Proteins of human cataract lens material: anterior capsule, phacoemulsification fluid and cortex (rows 1–246 of 984)

Lens material was collected during cataract surgery. The samples were the anterior capsule with its attached epithelium, the fluid recovered during phacoemulsification (mostly nucleus), and cortex removed by irrigation and aspiration. Donors were patients with ordinary age-related cataract and one patient whose cataract followed eye exposure to toad venom. Toad venom's bufadienolides inhibit the Na+/K+-ATPase pump, much as digitalis does.

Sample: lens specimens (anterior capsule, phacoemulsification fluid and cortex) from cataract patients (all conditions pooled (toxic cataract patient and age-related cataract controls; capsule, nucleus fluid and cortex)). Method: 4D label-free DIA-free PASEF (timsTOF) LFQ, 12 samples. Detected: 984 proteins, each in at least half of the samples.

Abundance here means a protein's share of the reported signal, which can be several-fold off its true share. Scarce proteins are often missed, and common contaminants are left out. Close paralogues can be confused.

CRYBB2 (Beta-crystallin B2) [P43320]: 10%; CRYAB (Alpha-crystallin B chain) [P02511]: 8.9%; CRYAA (Alpha-crystallin A chain) [P02489]: 8.7%; CRYBB1 (Beta-crystallin B1) [P53674]: 5.1%; CRYBA1 (Beta-crystallin A3) [P05813]: 4.1%; CRYGS (Gamma-crystallin S) [P22914]: 3.8%; CRYBA4 (Beta-crystallin A4) [P53673]: 2.6%; CRYGD (Gamma-crystallin D) [P07320]: 2.4%; BFSP2 (Phakinin) [Q13515]: 2.2%; BFSP1 (Filensin) [Q12934]: 1.7%; GAPDH (Glyceraldehyde-3-phosphate dehydrogenase) [P04406]: 1.7%; ACTG1 (Actin, cytoplasmic 2) [P63261]: 1.2%; CRYGC (Gamma-crystallin C) [P07315]: 1.1%; ALDH1A1 (Aldehyde dehydrogenase 1A1) [P00352]: 0.97%.
SORD (Sorbitol dehydrogenase) [Q00796]: 0.92%; ALDOA (Fructose-bisphosphate aldolase A) [P04075]: 0.82%; ENO1 (Alpha-enolase) [P06733]: 0.77%; VIM (Vimentin) [P08670]: 0.74%; CRYBB3 (Beta-crystallin B3) [P26998]: 0.62%; CBR1 (Carbonyl reductase [NADPH] 1) [P16152]: 0.58%; TUBA1A/TUBA3D/TUBA3C/… (Tubulin alpha-1A chain) [Q71U36]: 0.54%; BASP1 (Brain acid soluble protein 1) [P80723]: 0.53%; DKFZp434A0627 (Gamma-crystallin S) [Q9UFA7]: 0.52%; TKT (Transketolase) [P29401]: 0.49%; LDHA (L-lactate dehydrogenase A chain) [P00338]: 0.46%; LGALS1 (Galectin-1) [P09382]: 0.46%; PRDX6 (Peroxiredoxin-6) [P30041]: 0.46%; PKM (Pyruvate kinase PKM) [P14618]: 0.44%.
PEBP1 (Phosphatidylethanolamine-binding protein 1) [P30086]: 0.43%; TUBA1B (Tubulin alpha-1B chain) [P68363]: 0.43%; PGAM1 (Phosphoglycerate mutase 1) [P18669]: 0.43%; MIF (Macrophage migration inhibitory factor) [P14174]: 0.41%; PGK1 (Phosphoglycerate kinase 1) [P00558]: 0.39%; NSF (Vesicle-fusing ATPase) [P46459]: 0.38%, detected in 11 of 12; AKR1B1 (Aldo-keto reductase family 1 member B1) [P15121]: 0.38%; HSPB1 (Heat shock protein beta-1) [P04792]: 0.32%; COL4A1 (Collagen alpha-1(IV) chain) [P02462]: 0.3%, detected in 6 of 12; CRYBA2 (Beta-crystallin A2) [P53672]: 0.29%; PYGB (Glycogen phosphorylase, brain form) [P11216]: 0.29%; TPI1 (Triosephosphate isomerase) [P60174]: 0.29%; RAD23B (UV excision repair protein RAD23 homolog B) [P54727]: 0.29%, detected in 9 of 12; ALDOC (Fructose-bisphosphate aldolase C) [P09972]: 0.29%.
CLU (Clusterin) [P10909]: 0.27%; SERPINB6 (Serpin B6) [P35237]: 0.26%; FABP5 (Fatty acid-binding protein 5) [Q01469]: 0.26%; PPIA (Peptidyl-prolyl cis-trans isomerase A) [P62937]: 0.25%; YWHAE (14-3-3 protein epsilon) [P62258]: 0.25%; PKM2 (Pyruvate kinase) [Q504U3]: 0.25%; S100A4 (Protein S100-A4) [P26447]: 0.25%; HPD (4-hydroxyphenylpyruvate dioxygenase) [P32754]: 0.24%; PARK7 (Parkinson disease protein 7) [Q99497]: 0.23%; CRYGB (Gamma-crystallin B) [P07316]: 0.23%; LGSN (Lengsin) [Q5TDP6]: 0.23%; SPTBN1 (Spectrin beta chain, non-erythrocytic 1) [Q01082]: 0.22%; GSS (Glutathione synthetase) [P48637]: 0.22%; YWHAZ (14-3-3 protein zeta/delta) [P63104]: 0.21%.
PCMT1 (Protein-L-isoaspartate(D-aspartate) O-methyltransferase) [P22061]: 0.2%; UCHL1 (Ubiquitin carboxyl-terminal hydrolase isozyme L1) [P09936]: 0.19%; SPTAN1 (Spectrin alpha chain, non-erythrocytic 1) [Q13813]: 0.18%; TUBB2B (Tubulin beta-2B chain) [Q9BVA1]: 0.18%; COL4A2 (Collagen alpha-2(IV) chain) [P08572]: 0.17%, detected in 6 of 12; PRDX2 (Peroxiredoxin-2) [P32119]: 0.17%; PFKL (ATP-dependent 6-phosphofructokinase, liver type) [P17858]: 0.17%; ANXA1 (Annexin A1) [P04083]: 0.17%; EEF1A1 (Elongation factor 1-alpha 1) [P68104]: 0.17%; CAV1 (Caveolin-1) [Q03135]: 0.16%; TIMP3 (Metalloproteinase inhibitor 3) [P35625]: 0.16%; B4DVJ0 (Glucose-6-phosphate isomerase): 0.16%; ADSL (Adenylosuccinate lyase) [P30566]: 0.16%; MDH1 (Malate dehydrogenase, cytoplasmic) [P40925]: 0.16%.
CA2 (Carbonic anhydrase 2) [P00918]: 0.16%; ANXA2/ANXA2P2 (Annexin A2) [P07355]: 0.16%; USP11 (Ubiquitin carboxyl-terminal hydrolase 11) [P51784]: 0.16%, detected in 7 of 12; G6PD (Glucose-6-phosphate 1-dehydrogenase) [P11413]: 0.15%; GSTP1 (Glutathione S-transferase P) [P09211]: 0.15%; KPNB1 (Importin subunit beta-1) [Q14974]: 0.14%; COTL1 (Coactosin-like protein) [Q14019]: 0.14%; GDI2 (Rab GDP dissociation inhibitor beta) [P50395]: 0.14%; GJA3 (Gap junction alpha-3 protein) [Q9Y6H8]: 0.14%, detected in 11 of 12; PLEC (Plectin) [Q15149]: 0.14%; BPGM (Bisphosphoglycerate mutase) [P07738]: 0.14%; IGK@ (IGK@ protein) [Q6PIL8]: 0.13%, detected in 11 of 12; ME1 (NADP-dependent malic enzyme) [P48163]: 0.13%; RPS27A (Ubiquitin-ribosomal protein eS31 fusion protein) [P62979]: 0.13%.
DKFZp686P15220 (Ig-like domain-containing protein) [Q6N089]: 0.12%; HBD (Hemoglobin subunit delta) [P02042]: 0.12%, detected in 9 of 12; NME2 (Nucleoside diphosphate kinase B) [P22392]: 0.12%; IGLC2/IGLC3 (Immunoglobulin lambda constant 2) [P0DOY2]: 0.12%, detected in 11 of 12; LCTL (Lactase-like protein) [Q6UWM7]: 0.12%, detected in 11 of 12; HSP90AA1 (Heat shock protein HSP 90-alpha) [P07900]: 0.12%; S100B (Protein S100-B) [P04271]: 0.12%, detected in 11 of 12; TFRC (Transferrin receptor protein 1) [P02786]: 0.12%; IPO5 (Importin-5) [O00410]: 0.11%; MTPN (Myotrophin) [P58546]: 0.11%; WDR1 (WD repeat-containing protein 1) [Q53GN4]: 0.11%; S100A10 (Protein S100-A10) [P60903]: 0.11%; CALM3/CALM2/CALM1 (Calmodulin-3) [P0DP25]: 0.11%; FLNA (Filamin A) [Q60FE5]: 0.11%.
PRPS1 (Ribose-phosphate pyrophosphokinase 1) [P60891]: 0.11%; CDA (Cytidine deaminase) [P32320]: 0.11%; CANX (Calnexin) [P27824]: 0.1%, detected in 9 of 12; SOD1 (Superoxide dismutase [Cu-Zn]) [P00441]: 0.1%; GJA8 (Gap junction alpha-8 protein) [P48165]: 0.1%, detected in 8 of 12; NDUFA13 (NADH dehydrogenase [ubiquinone] 1 alpha subcomplex subunit 13) [Q9P0J0]: 0.1%; YWHAH (14-3-3 protein eta) [Q04917]: 0.1%; PGD (6-phosphogluconate dehydrogenase, decarboxylating) [P52209]: 0.1%; EIF4A2 (Eukaryotic initiation factor 4A-II) [Q14240]: 0.098%; VTN (Vitronectin) [P04004]: 0.098%, detected in 7 of 12; LAMA5 (Laminin subunit alpha-5) [O15230]: 0.096%; YWHAG (14-3-3 protein gamma) [P61981]: 0.093%; EPB41 (Protein 4.1) [P11171]: 0.092%; ANXA5 (Annexin A5) [P08758]: 0.091%.
LDHB (L-lactate dehydrogenase B chain) [P07195]: 0.091%; AMDHD1 (Probable imidazolonepropionase) [Q96NU7]: 0.09%; CCT2 (T-complex protein 1 subunit beta) [P78371]: 0.089%; GDI1 (Rab GDP dissociation inhibitor alpha) [P31150]: 0.089%; RNH1 (Ribonuclease inhibitor) [P13489]: 0.087%; CCT3 (T-complex protein 1 subunit gamma) [P49368]: 0.087%; SNU13 (NHP2-like protein 1) [P55769]: 0.084%, detected in 8 of 12; DDAH1 (N(G),N(G)-dimethylarginine dimethylaminohydrolase 1) [O94760]: 0.084%; CRYL1 (Lambda-crystallin homolog) [Q9Y2S2]: 0.083%; ARVCF (Armadillo repeat gene deletes in velocardiofacial syndrome) [B9EH95]: 0.082%; CTNNB1 (Catenin beta-1) [P35222]: 0.081%; CRYZ (Quinone oxidoreductase) [Q08257]: 0.081%; TUBB (Tubulin beta chain) [P07437]: 0.08%, detected in 11 of 12; CYB5R2 (NADH-cytochrome b5 reductase 2) [Q6BCY4]: 0.079%.
TUBB4B (Tubulin beta-4B chain) [P68371]: 0.078%; PRDX1 (Peroxiredoxin-1) [Q06830]: 0.078%; DSTN (Destrin) [P60981]: 0.076%; CDC42 (Cell division control protein 42 homolog) [P60953]: 0.076%; CFL1 (Cofilin-1) [P23528]: 0.076%; MSN (Moesin) [P26038]: 0.075%; RAN (GTP-binding nuclear protein Ran) [P62826]: 0.075%; CES1 (Liver carboxylesterase 1) [P23141]: 0.074%; ANK2 (Ankyrin-2) [A0A5F9ZGS5]: 0.074%; IDH1 (Isocitrate dehydrogenase [NADP] cytoplasmic) [O75874]: 0.074%; CCT8 (T-complex protein 1 subunit theta) [P50990]: 0.073%; NAPA (Alpha-soluble NSF attachment protein) [P54920]: 0.073%; CCT4 (T-complex protein 1 subunit delta) [P50991]: 0.072%; CSE1L (Exportin-2) [P55060]: 0.072%.
JMJD7 (Bifunctional peptidase and (3S)-lysyl hydroxylase JMJD7) [P0C870]: 0.071%; PSMF1 (Proteasome inhibitor PI31 subunit) [Q92530]: 0.071%, detected in 10 of 12; ESD (S-formylglutathione hydrolase) [P10768]: 0.071%; PSMD6 (26S proteasome non-ATPase regulatory subunit 6) [Q15008]: 0.07%; GSN (Gelsolin) [P06396]: 0.069%; TMSB4X (Thymosin beta-4) [P62328]: 0.069%, detected in 6 of 12; TP53I3 (Quinone oxidoreductase PIG3) [Q53FA7]: 0.069%; CADM3 (Cell adhesion molecule 3) [Q8N126]: 0.069%; CAND1 (Cullin-associated NEDD8-dissociated protein 1) [Q86VP6]: 0.068%; FLOT1 (Flotillin-1) [O75955]: 0.068%; FLNB (Filamin-B) [O75369]: 0.065%; EEF2 (Elongation factor 2) [P13639]: 0.064%; CCT6A (T-complex protein 1 subunit zeta) [P40227]: 0.064%; AHCY (Adenosylhomocysteinase) [P23526]: 0.064%.
HSPA8 (Heat shock cognate 71 kDa protein) [P11142]: 0.063%; LAMB2 (Laminin subunit beta-2) [P55268]: 0.062%; HSPA1A/HSPA1B (Heat shock 70 kDa protein 1A) [P0DMV8]: 0.062%; LSAMP (Limbic system-associated membrane protein) [Q13449]: 0.062%, detected in 9 of 12; NPEPPS (Puromycin-sensitive aminopeptidase) [P55786]: 0.061%; CAP1 (Adenylyl cyclase-associated protein 1) [Q01518]: 0.06%; RAC1/RAC3 (Ras-related C3 botulinum toxin substrate 1) [P63000]: 0.06%; RPLP0/RPLP0P6 (Large ribosomal subunit protein uL10) [P05388]: 0.06%; PPL (Periplakin) [O60437]: 0.059%; H4C1 (Histone H4) [P62805]: 0.059%; PSMB5 (Proteasome subunit beta type-5) [P28074]: 0.059%; ENO2 (Gamma-enolase) [P09104]: 0.059%; PGM5 (Phosphoglucomutase-like protein 5) [Q15124]: 0.059%; ARHGDIA (Rho GDP-dissociation inhibitor 1) [P52565]: 0.058%.
CCT5 (T-complex protein 1 subunit epsilon) [P48643]: 0.058%; BHMT (Betaine--homocysteine S-methyltransferase 1) [Q93088]: 0.058%, detected in 6 of 12; HADHB (Trifunctional enzyme subunit beta, mitochondrial) [P55084]: 0.057%, detected in 7 of 12; EPB41L2 (Band 4.1-like protein 2) [O43491]: 0.056%; MYO6 (Unconventional myosin-VI) [A0A590UK71]: 0.055%, detected in 9 of 12; ATP6V1B2 (V-type proton ATPase subunit B, brain isoform) [P21281]: 0.055%; PTGDS (Prostaglandin-H2 D-isomerase) [P41222]: 0.055%; SUCLG1 (Succinate--CoA ligase [ADP/GDP-forming] subunit alpha, mitochondrial) [P53597]: 0.055%, detected in 6 of 12; SERPINB9 (Serpin B9) [P50453]: 0.054%; PRDX4 (Peroxiredoxin-4) [Q13162]: 0.054%; AKR1A1 (Aldo-keto reductase family 1 member A1) [P14550]: 0.054%, detected in 11 of 12; H3-3A (Histone H3.3) [P84243]: 0.054%, detected in 8 of 12; GSR (Glutathione reductase, mitochondrial) [P00390]: 0.053%; CCT7 (T-complex protein 1 subunit eta) [Q99832]: 0.053%.
PALM (Paralemmin-1) [O75781]: 0.052%; DYNC1H1 (Cytoplasmic dynein 1 heavy chain 1) [Q14204]: 0.052%; BLVRB (Flavin reductase (NADPH)) [P30043]: 0.052%; CARHSP1 (Calcium-regulated heat-stable protein 1) [Q9Y2V2]: 0.052%, detected in 11 of 12; ACTN4 (Alpha-actinin-4) [O43707]: 0.052%; CA1 (Carbonic anhydrase 1) [P00915]: 0.051%, detected in 7 of 12; IGHM (Immunoglobulin heavy constant mu) [P01871]: 0.051%, detected in 6 of 12; CYB5R3 (NADH-cytochrome b5 reductase 3) [P00387]: 0.051%; GSTM2 (Glutathione S-transferase Mu 2) [P28161]: 0.051%; PAICS (Bifunctional phosphoribosylaminoimidazole carboxylase/phosphoribosylaminoimidazole succinocarboxamide synthetase) [P22234]: 0.051%; ATP6V1A (V-type proton ATPase catalytic subunit A) [P38606]: 0.051%; DPYSL2 (Dihydropyrimidinase-related protein 2) [Q16555]: 0.051%; CNDP2 (Cytosolic non-specific dipeptidase) [Q96KP4]: 0.05%; CLTC (Clathrin heavy chain 1) [Q00610]: 0.05%.
AHNAK (Neuroblast differentiation-associated protein AHNAK) [Q09666]: 0.05%; DDT/DDTL (D-dopachrome decarboxylase) [P30046]: 0.05%; GPX4 (Phospholipid hydroperoxide glutathione peroxidase GPX4) [P36969]: 0.049%; TCP1 (T-complex protein 1 subunit alpha) [P17987]: 0.049%; MVP (Major vault protein) [Q14764]: 0.049%; RHOA (Transforming protein RhoA) [P61586]: 0.049%; QDPR (Dihydropteridine reductase) [P09417]: 0.049%; ARF4 (ADP-ribosylation factor 4) [P18085]: 0.049%; IGHG2 (Immunoglobulin heavy constant gamma 2) [P01859]: 0.049%, detected in 6 of 12; GSTM3 (Glutathione S-transferase Mu 3) [P21266]: 0.048%; CST3 (Cystatin-C) [P01034]: 0.048%; MGARP (Protein MGARP) [Q8TDB4]: 0.048%, detected in 10 of 12; APEH (Acylamino-acid-releasing enzyme) [P13798]: 0.048%; PIGR (Polymeric immunoglobulin receptor) [P01833]: 0.048%, detected in 9 of 12.
CTNNA2 (Catenin alpha-2) [P26232]: 0.048%; EPHX2 (Bifunctional epoxide hydrolase 2) [P34913]: 0.048%; ATP5F1B (ATP synthase F(1) complex subunit beta, mitochondrial) [P06576]: 0.048%; SEC14L2 (SEC14-like protein 2) [O76054]: 0.048%, detected in 11 of 12; NDRG1 (Protein NDRG1) [Q92597]: 0.047%; FLOT2 (Flotillin-2) [Q14254]: 0.047%; PSMB1 (Proteasome subunit beta type-1) [P20618]: 0.047%; CRIP2 (Cysteine-rich protein 2) [H0YFA4]: 0.047%, detected in 8 of 12; TAGLN2 (Transgelin-2) [P37802]: 0.046%; TIPRL (TIP41-like protein) [O75663]: 0.046%; SMCO3 (Single-pass membrane and coiled-coil domain-containing protein 3) [A2RU48]: 0.046%; S100A6 (Protein S100-A6) [P06703]: 0.046%, detected in 7 of 12; EPRS1 (Bifunctional glutamate/proline--tRNA ligase) [P07814]: 0.045%, detected in 11 of 12; NAGK (N-acetyl-D-glucosamine kinase) [Q9UJ70]: 0.045%.
GNAI3 (Guanine nucleotide-binding protein G(i) subunit alpha-3) [P08754]: 0.045%; CA14 (Carbonic anhydrase 14) [Q9ULX7]: 0.044%, detected in 9 of 12; B4E1B2 (Serotransferrin): 0.044%; FAH (Fumarylacetoacetase) [P16930]: 0.043%; PRX (Periaxin) [Q9BXM0]: 0.043%; IMPA1 (Inositol monophosphatase 1) [P29218]: 0.043%; PSMA6 (Proteasome subunit alpha type-6) [P60900]: 0.043%; ACTR3 (Actin-related protein 3) [P61158]: 0.043%; ACAT2 (Acetyl-CoA acetyltransferase, cytosolic) [Q9BWD1]: 0.042%; PFN1 (Profilin-1) [P07737]: 0.042%, detected in 9 of 12; H2BC15/H2BC5 (Histone H2B type 1-N) [Q99877]: 0.041%, detected in 11 of 12; ACTR1A (Alpha-centractin) [P61163]: 0.041%; HSP90AB1 (Heat shock protein HSP 90-beta) [P08238]: 0.041%; CADM1 (Cell adhesion molecule 1) [Q9BY67]: 0.041%, detected in 9 of 12.
PTPA (Serine/threonine-protein phosphatase 2A activator) [Q15257]: 0.04%; RAB6A (small monomeric GTPase) [Q6FGX3]: 0.04%; UBE2N/UBE2NL (Ubiquitin-conjugating enzyme E2 N) [P61088]: 0.04%; RBP1 (Retinol-binding protein 1) [P09455]: 0.04%; PRDX5 (Peroxiredoxin-5, mitochondrial) [P30044]: 0.04%, detected in 11 of 12; DCTN1 (Dynactin subunit 1) [Q14203]: 0.04%; VCP (Transitional endoplasmic reticulum ATPase) [P55072]: 0.04%; NUDT5 (ADP-sugar pyrophosphatase) [Q9UKK9]: 0.04%.

Crystallins lead the list, joined by the lens beaded-filament proteins phakinin and filensin and by many glycolytic enzymes, which fits the lens's reliance on anaerobic glycolysis. Vimentin and type IV collagen probably come from the capsule and its epithelium. Values are each protein's share of total measured intensity, not absolute amounts. The 12 samples come from only 4 individuals, three lens parts from each.